**BT_1871 Retaining alpha-galactosidase in Bacteroides thetaiotaomicron**

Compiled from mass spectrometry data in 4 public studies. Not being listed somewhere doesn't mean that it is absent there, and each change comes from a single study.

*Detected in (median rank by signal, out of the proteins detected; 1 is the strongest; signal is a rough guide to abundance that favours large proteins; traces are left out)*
* cultured cells | rank 230 of 1900 (3 studies, 210 to 880)

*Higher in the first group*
* mucin vs glucose as sole carbon source [Bacteroides thetaiotaomicron VPI-5482 cultures in minimal medium]: 1.9× (n=3)
* soy protein vs glucose as sole carbon source [Bacteroides thetaiotaomicron VPI-5482 cultures in minimal medium]: 2.2× (n=3)
* yeast protein vs glucose as sole carbon source [Bacteroides thetaiotaomicron VPI-5482 cultures in minimal medium]: 2.6× (n=3)
* rokA (glucokinase) deletion vs wild type [whole cells of Bacteroides thetaiotaomicron VPI-5482]: 3.1× (n=5)
* rokA deletion in ppGpp0 background vs ppGpp0 alone [whole cells of Bacteroides thetaiotaomicron VPI-5482]: 3.1× (n=6)

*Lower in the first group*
* glucose-6-phosphate dehydrogenase (BT1221) deletion vs wild type [outer membrane vesicles from cultures of Bacteroides thetaiotaomicron VPI-5482]: 6.9× (n=5)
* BT1221 (G6PDH) deletion vs wild type [whole cells of Bacteroides thetaiotaomicron VPI-5482]: 94× (n=6)